## Sus scrofa TTLL3 (Actin-related protein 2/3 complex subunit 4) [B5APU9]

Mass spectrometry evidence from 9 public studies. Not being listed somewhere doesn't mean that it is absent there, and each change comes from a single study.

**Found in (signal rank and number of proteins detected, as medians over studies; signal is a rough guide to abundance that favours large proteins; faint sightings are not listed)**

- longissimus dorsi muscle; #630 of 5100 (1 study)
- jejunum; #330 of 1300 (1 study)
- jejunum (Sus scrofa domesticus with Porcine epidemic diarrhea virus); #360 of 1300 (1 study)
- heart; #620 of 2400 (1 study)
- pancreas; #1200 of 6000 (1 study)
- liver; #800 of 1900 (1 study)
- heart left ventricle; #1200 of 3500 (1 study)
- skeletal muscle; #1500 of 3000 (1 study)

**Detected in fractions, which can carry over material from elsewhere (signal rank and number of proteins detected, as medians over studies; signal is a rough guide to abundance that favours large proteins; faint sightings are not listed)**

- liver, cytosol; #220 of 1300 (1 study)
- liver, microsomes; #280 of 1800 (1 study)
- kidney, cytosol; #330 of 1600 (1 study)
- gastric parietal cells, tubulovesicles; #560 of 2400 (1 study)

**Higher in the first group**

- Duchenne muscular dystrophy model (DMD exon 52 deletion) vs wild type [skeletal muscle (tibialis cranialis) of 3.5-month-old pigs]: 2.5-fold (n=3)

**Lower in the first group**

- 6 months vs 0 months old, large-body Lijiang pigs [longissimus dorsi muscle of large-body Lijiang pigs]: 1.6-fold (n=3)